Plasma lipid species in lactating Filipino women with low versus adequate vitamin A status

Lactating women from Samar, Philippines, were split by plasma retinol into a low group (at or below 0.8 µmol/L) and an adequate group (above 1.05 µmol/L). Their plasma was compared by targeted reversed-phase lipidomics. Vitamin A, through retinoic acid, influences hepatic lipid metabolism and lipoprotein handling. The design is a small cross-sectional pilot, so differences are associations.

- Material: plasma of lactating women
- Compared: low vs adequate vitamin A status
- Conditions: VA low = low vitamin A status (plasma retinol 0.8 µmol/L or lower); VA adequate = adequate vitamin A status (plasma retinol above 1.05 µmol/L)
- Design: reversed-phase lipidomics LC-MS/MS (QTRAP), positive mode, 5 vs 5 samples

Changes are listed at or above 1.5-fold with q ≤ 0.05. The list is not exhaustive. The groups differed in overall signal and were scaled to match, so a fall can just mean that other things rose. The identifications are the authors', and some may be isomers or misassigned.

Of 50 compounds tested, 1 was higher and 2 lower in “VA low” than in “VA adequate”.

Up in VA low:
compound	fold change	consistent replicates
CE 18:2	1.6×	5/5

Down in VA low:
compound	fold change	consistent replicates
SM with a 24:1 acyl chain	1.7×	5/5
LPE 18:2	1.6×	5/5

A sphingomyelin with a 24:1 chain and LPE 18:2 are lower in the low vitamin A group, in line with reduced sphingolipids and lysophospholipids. Cholesteryl linoleate is higher. Overall lipid signal tended to be lower in the low vitamin A group, so this relative comparison may shift apparent directions for species that changed less than the rest.